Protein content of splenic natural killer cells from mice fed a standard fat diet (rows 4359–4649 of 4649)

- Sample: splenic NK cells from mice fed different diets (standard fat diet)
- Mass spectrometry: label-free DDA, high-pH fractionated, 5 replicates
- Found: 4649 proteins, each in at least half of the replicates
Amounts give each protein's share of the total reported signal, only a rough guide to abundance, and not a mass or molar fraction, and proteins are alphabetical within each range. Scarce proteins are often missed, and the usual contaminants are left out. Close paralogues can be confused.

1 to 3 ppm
ER degradation-enhancing alpha-mannosidase-like protein 3 (Edem3); tRNA (cytosine(72)-C(5))-methyltransferase NSUN6 (Nsun6); RAB11-binding protein RELCH (Relch).

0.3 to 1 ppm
ATP-binding cassette sub-family B member 10, mitochondrial (Abcb10); Tyrosine-protein kinase ABL1 (Abl1); Adrenocortical dysplasia protein (Acd); Peroxisomal acyl-coenzyme A oxidase 1 (Acox1); Actin-related protein 6 (Actr6); Disintegrin and metalloproteinase domain-containing protein 8 (Adam8); Mitochondrial inner membrane m-AAA protease component AFG3L1 (Afg3l1); Axin interactor, dorsalization-associated protein (Aida); A-kinase anchor protein 10, mitochondrial (Akap10); Alpha-methylacyl-CoA racemase (Amacr); AP-1 complex subunit sigma-1A (Ap1s1); AP-4 complex subunit beta-1 (Ap4b1); AP-4 complex subunit epsilon-1 (Ap4e1); AP-4 complex subunit sigma-1 (Ap4s1); Arf-GAP with SH3 domain, ANK repeat and PH domain-containing protein 2 (Asap2).
Cyclic AMP-dependent transcription factor ATF-7 (Atf7); Autophagy-related protein 2 homolog B (Atg2b); Renin receptor (Atp6ap2); Serine/threonine-protein kinase ATR (Atr); Beta-1,4-galactosyltransferase 1 (B4galt1); Ubiquitin carboxyl-terminal hydrolase BAP1 (Bap1); HMG box transcription factor BBX (Bbx); BCAS3 microtubule associated cell migration factor (Bcas3); Branched-chain alpha-ketoacid dehydrogenase kinase (Bckdk); Bcl-2-like protein 1 (Bcl2l1); BCL-6 corepressor (Bcor); BLOC-1-related complex subunit 5 (Borcs5); Serine/threonine-protein kinase B-raf (Braf); BSD domain-containing protein 1 (Bsdc1); C2 domain-containing protein 5 (C2cd5).
Calcium-binding protein 39-like (Cab39l); CDK5 and ABL1 enzyme substrate 2 (Cables2); Capping protein, Arp2/3 and myosin-I linker protein 2 (Carmil2); Probable cysteine--tRNA ligase, mitochondrial (Cars2); Caspase-2 (Casp2); E3 ubiquitin-protein ligase Hakai (Cbll1); Thyroid transcription factor 1-associated protein 26 (Ccdc59); CD226 antigen (Cd226); Cyclin-dependent kinase 10 (Cdk10); Cyclin-dependent kinase inhibitor 1B (Cdkn1b); Centrosomal protein of 152 kDa (Cep152); Centrosomal protein of 57 kDa (Cep57); Centrosomal protein of 63 kDa (Cep63); Centrosomal protein of 85 kDa (Cep85); Cytosolic iron-sulfur assembly component 2B (Ciao2b).
Cytosolic iron-sulfur assembly component 3 (Ciao3); CCR4-NOT transcription complex subunit 9 (Cnot9); Consortin (Cnst); Cytochrome c oxidase assembly factor 7 (Coa7); Conserved oligomeric Golgi complex subunit 8 (Cog8); Coilin (Coil); COMM domain-containing protein 6 (Commd6); Ubiquinone biosynthesis O-methyltransferase, mitochondrial (Coq3); Heme A synthase COX15 (Cox15); Cytoplasmic polyadenylation element-binding protein 4 (Cpeb4); Protein CREG1 (Creg1); CREB-regulated transcription coactivator 1 (Crtc1); Lambda-crystallin homolog (Cryl1); Protein CutA (Cuta); Dolichyl-diphosphooligosaccharide--protein glycosyltransferase subunit DAD1 (Dad1).
Aspartate--tRNA ligase, mitochondrial (Dars2); DDB1- and CUL4-associated factor 15 (Dcaf15); m7GpppN-mRNA hydrolase (Dcp2); DNA fragmentation factor subunit beta (Dffb); ATP-dependent RNA helicase DHX33 (Dhx33); Disks large-associated protein 5 (Dlgap5); DnaJ homolog subfamily B member 9 (Dnajb9); DnaJ homolog subfamily C member 16 (Dnajc16); DnaJ homolog subfamily C member 21 (Dnajc21); Dynamin-3 (Dnm3); DNA (cytosine-5)-methyltransferase 3A (Dnmt3a); Dedicator of cytokinesis protein 9 (Dock9); UDP-N-acetylglucosamine--dolichyl-phosphate N-acetylglucosaminephosphotransferase (Dpagt1); Dipeptidyl peptidase 2 (Dpp7); Early growth response protein 1 (Egr1/Egr3/Egr2).
Peroxisomal bifunctional enzyme (Ehhadh); ER membrane protein complex subunit 8 (Emc8); Endonuclease G, mitochondrial (Endog); Ectonucleoside triphosphate diphosphohydrolase 5 (Entpd5); General transcription and DNA repair factor IIH helicase subunit XPD (Ercc2); Fatty-acid amide hydrolase 1 (Faah); Protein FAM76A (Fam76a); F-box only protein 3 (Fbxo3); Low affinity immunoglobulin gamma Fc region receptor II (Fcgr2); L-fucose kinase (Fcsk); Tyrosine-protein kinase Fes/Fps (Fes); Flt3-interacting zinc finger protein 1 (Fiz1); FAD-dependent oxidoreductase domain-containing protein 1 (Foxred1); Tissue alpha-L-fucosidase (Fuca1); MLV-related proviral Env polyprotein (Fv4).
Lysosomal alpha-glucosidase (Gaa); Lysosomal acid glucosylceramidase (Gba1); GDP-D-glucose phosphorylase 1 (Gdpgp1); DNA replication complex GINS protein SLD5 (Gins4); N-acetylglucosamine-1-phosphotransferase subunit gamma (Gnptg); Glycerol-3-phosphate acyltransferase 4 (Gpat4); G protein-regulated inducer of neurite outgrowth 3 (Gprin3); Probable glutathione peroxidase 8 (Gpx8); Protein Aster-B (Gramd1b); Genetic suppressor element 1 (Gse1); General transcription factor 3C polypeptide 2 (Gtf3c2); H-2 class I histocompatibility antigen, Q8 alpha chain (H2-Q8); Histidine ammonia-lyase (Hal); Histone deacetylase 4 (Hdac4); Histone deacetylase 7 (Hdac7).
Hexokinase-3 (Hk3); Helicase-like transcription factor (Hltf); Heat shock 70 kDa protein 1A (Hspa1a/Hspa1b); HSPB1-associated protein 1 (Hspbap1); Alpha-L-iduronidase (Idua); Interferon gamma receptor 1 (Ifngr1); Interferon-related developmental regulator 1 (Ifrd1); DNA-binding protein SMUBP-2 (Ighmbp2); Interleukin-10 receptor subunit beta (Il10rb); Interleukin-6 receptor subunit beta (Il6st); Inverted formin-2 (Inf2); Inhibitor of growth protein 1 (Ing1); T-cell immunomodulatory protein (Itfg1); Integrin beta-1-binding protein 1 (Itgb1bp1); Integral membrane protein 2C (Itm2c).
Inositol-tetrakisphosphate 1-kinase (Itpk1); Jupiter microtubule associated homolog 2 (Jpt2); KAT8 regulatory NSL complex subunit 1 (Kansl1); Katanin p60 ATPase-containing subunit A1 (Katna1); Lysine-rich nucleolar protein 1 (Knop1); Lethal(3)malignant brain tumor-like protein 3 (L3mbtl3); LanC-like protein 2 (Lancl2); Lysosomal-associated transmembrane protein 5 (Laptm5); Lysocardiolipin acyltransferase 1 (Lclat1); LIM domain-binding protein 1 (Ldb1); Low density lipoprotein receptor adapter protein 1 (Ldlrap1); Beta-1,3-N-acetylglucosaminyltransferase lunatic fringe (Lfng); Galectin-related protein (Lgalsl); Protein lin-54 homolog (Lin54); Acyl-CoA:lysophosphatidylglycerol acyltransferase 1 (Lpgat1).
Lysophospholipase-like protein 1 (Lyplal1); Leucine zipper transcription factor-like protein 1 (Lztfl1); Mannosyl-oligosaccharide 1,2-alpha-mannosidase IB (Man1a2); Mitogen-activated protein kinase kinase kinase 3 (Map3k3); Meiosis regulator and mRNA stability factor 1 (Marf1); Methylcrotonoyl-CoA carboxylase beta chain, mitochondrial (Mccc2); Microspherule protein 1 (Mcrs1); Mediator of RNA polymerase II transcription subunit 13 (Med13); Myocyte-specific enhancer factor 2D (Mef2d); Alpha-1,6-mannosylglycoprotein 6-beta-N-acetylglucosaminyltransferase A (Mgat5); Ubiquitin carboxyl-terminal hydrolase MINDY-1 (Mindy1); Ubiquitin carboxyl-terminal hydrolase MINDY-3 (Mindy3); Misshapen-like kinase 1 (Mink1); MAP kinase-interacting serine/threonine-protein kinase 1 (Mknk1); MLX-interacting protein (Mlxip).
Molybdenum cofactor biosynthesis protein 1 (Mocs1); Myosin phosphatase Rho-interacting protein (Mprip); MRG/MORF4L-binding protein (Mrgbp); Large ribosomal subunit protein uL2m (Mrpl2); Small ribosomal subunit protein uS7m (Mrps7); Myocardin-related transcription factor A (Mrtfa); Myeloid-associated differentiation marker (Myadm); NEDD4-binding protein 1 (N4bp1); NAD kinase (Nadk); NAD kinase 2, mitochondrial (Nadk2); H/ACA ribonucleoprotein complex non-core subunit NAF1 (Naf1); N-acetylglucosamine-1-phosphodiester alpha-N-acetylglucosaminidase (Nagpa); Nuclear receptor coactivator 6 (Ncoa6); Protein NDRG3 (Ndrg3); NADH dehydrogenase [ubiquinone] 1 beta subcomplex subunit 10 (Ndufb10).
NADH dehydrogenase [ubiquinone] 1 beta subcomplex subunit 4 (Ndufb4); Adaptin ear-binding coat-associated protein 1 (Necap1); Endonuclease 8-like 1 (Neil1); Transcriptional repressor NF-X1 (Nfx1); Ninein (Nin); Protein NLRC5 (Nlrc5); NLR family member X1 (Nlrx1); Nucleolar MIF4G domain-containing protein 1 (Nom1); Nuclear receptor 2C2-associated protein (Nr2c2ap); 2'-5'-oligoadenylate synthase 3 (Oas3); Centriole and centriolar satellite protein OFD1 (Ofd1); Origin recognition complex subunit 3 (Orc3); P2Y purinoceptor 14 (P2ry14); PAXIP1-associated glutamate-rich protein 1A (Pagr1a); Pannexin-1 (Panx1).
Probable proline--tRNA ligase, mitochondrial (Pars2); Pyruvate carboxylase, mitochondrial (Pc); Programmed cell death protein 2-like (Pdcd2l); cGMP-specific 3',5'-cyclic phosphodiesterase (Pde5a); [Pyruvate dehydrogenase (acetyl-transferring)] kinase isozyme 1, mitochondrial (Pdk1); Peflin (Pef1); Peroxisomal membrane protein 11B (Pex11b); Protein-glucosylgalactosylhydroxylysine glucosidase (Pgghg); Phosphatidylinositol 4-kinase type 2-alpha (Pi4k2a); DNA polymerase epsilon subunit 4 (Pole4); DNA-directed RNA polymerase II subunit GRINL1A (Polr2m); Serum paraoxonase/lactonase 3 (Pon3); cAMP-dependent protein kinase catalytic subunit PRKX (Prkx); Presenilin-1 (Psen1); PWWP domain-containing DNA repair factor 3A (Pwwp3a).
Uncharacterized protein C3orf38 homolog (Q3TTL0); UPF0461 protein C5orf24 homolog (Q80X32); UPF0489 protein C5orf22 homolog (Q8BGC1); Ester hydrolase C11orf54 homolog (Q91V76); UPF0415 protein C7orf25 homolog (Q91WD4); Ras-related protein Rab-7L1 (Rab29); Ral GTPase-activating protein subunit alpha-2 (Ralgapa2); Probable arginine--tRNA ligase, mitochondrial (Rars2); DNA-binding protein Rfx5 (Rfx5); Regulator of G-protein signaling 18 (Rgs18); Ribosomal oxygenase 1 (Riox1); E3 ubiquitin-protein ligase Rnf220 (Rnf220); Ras-responsive element-binding protein 1 (Rreb1); Ribosomal RNA-processing protein 8 (Rrp8); Retinoic acid receptor RXR-alpha (Rxra/Rxrg).
Retinoic acid receptor RXR-beta (Rxrb); Protein scribble homolog (Scrib); Protein-associating with the carboxyl-terminal domain of ezrin (Scyl3); Secretion-regulating guanine nucleotide exchange factor (Sergef); Probable helicase senataxin (Setx); Protein SHQ1 homolog (Shq1); SID1 transmembrane family member 1 (Sidt1); Nucleotide exchange factor SIL1 (Sil1); Histone RNA hairpin-binding protein (Slbp); Monocarboxylate transporter 7 (Slc16a6); Peroxisomal membrane protein PMP34 (Slc25a17); Proton-coupled zinc antiporter SLC30A5 (Slc30a5); Zinc transporter ZIP6 (Slc39a6); Squalene monooxygenase (Sqle); Steroid receptor RNA activator 1 (Sra1).
Double-stranded RNA-binding protein Staufen homolog 1 (Stau1); STE20-related kinase adapter protein alpha (Strada); STAGA complex 65 subunit gamma (Supt7l); Histone-lysine N-methyltransferase SUV39H1 (Suv39h1); Translational activator of cytochrome c oxidase 1 (Taco1); Transcriptional adapter 1 (Tada1); TATA box-binding protein-associated factor RNA polymerase I subunit B (Taf1b); Transcription initiation factor TFIID subunit 9B (Taf9b); Protein TANC1 (Tanc1); Serine/threonine-protein kinase TAO1 (Taok1); Threonine--tRNA ligase, mitochondrial (Tars2); TBC domain-containing protein kinase-like protein (Tbck); Tudor domain-containing protein 7 (Tdrd7); Telomeric repeat-binding factor 1 (Terf1); Acyl-coenzyme A thioesterase THEM4 (Them4).
U6 snRNA (guanine-N(2))-methyltransferase THUMPD2 (Thumpd2); Mitochondrial import inner membrane translocase subunit Tim13 (Timm13); Tight junction-associated protein 1 (Tjap1); Serine/threonine-protein kinase tousled-like 2 (Tlk2); Transmembrane protein 126A (Tmem126a); Trinucleotide repeat-containing gene 6B protein (Tnrc6b); Torsin-1A (Tor1a); E3 ubiquitin-protein ligase TRIM32 (Trim32); Pachytene checkpoint protein 2 homolog (Trip13); Activating signal cointegrator 1 (Trip4); tRNA (guanine(26)-N(2))-dimethyltransferase (Trmt1); tRNA methyltransferase 10 homolog A (Trmt10a); tRNA selenocysteine 1-associated protein 1 (Trnau1ap); Hamartin (Tsc1); U5 small nuclear ribonucleoprotein TSSC4 (Tssc4).
Unconventional prefoldin RPB5 interactor (Uri1); UV-stimulated scaffold protein A (Uvssa); Valine--tRNA ligase, mitochondrial (Vars2); Vesicle transport through interaction with t-SNAREs homolog 1A (Vti1a); WD repeat domain phosphoinositide-interacting protein 4 (Wdr45); GATOR2 complex protein WDR59 (Wdr59); WD repeat-containing protein 7 (Wdr7); WD repeat-containing protein 81 (Wdr81); WD repeat-containing protein 91 (Wdr91); E3 ubiquitin-protein ligase XIAP (Xiap); DNA repair protein complementing XP-C cells homolog (Xpc); Tyrosine--tRNA ligase, mitochondrial (Yars2); 3'-5' RNA helicase YTHDC2 (Ythdc2); AN1-type zinc finger protein 6 (Zfand6); Zinc finger protein ZFPM1 (Zfpm1).
Zinc finger protein 318 (Znf318); Zinc finger protein 652 (Znf652); Zinc finger protein 668 (Znf668); Zinc finger protein 746 (Znf746); Zinc finger protein 771 (Znf771).

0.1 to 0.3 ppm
Asparagine synthetase domain-containing protein 1 (Asnsd1); Dual specificity protein kinase CLK4 (Clk4/Clk1); Collagen alpha-1(VI) chain (Col6a1); Deoxyribonuclease-2-alpha (Dnase2); Metal-response element-binding transcription factor 2 (Mtf2); Nuclear distribution protein nudE-like 1 (Ndel1); Neurofibromin (Nf1); Iron-sulfur cluster transfer protein NUBPL (Nubpl); Protein numb homolog (Numb); Poly(rC)-binding protein 3 (Pcbp3).
Glucosaminyl-phosphatidylinositol-acyltransferase PIGW (Pigw); Glutamyl-tRNA(Gln) amidotransferase subunit A, mitochondrial (Qrsl1); Ubiquitin-protein ligase E3B (Ube3b).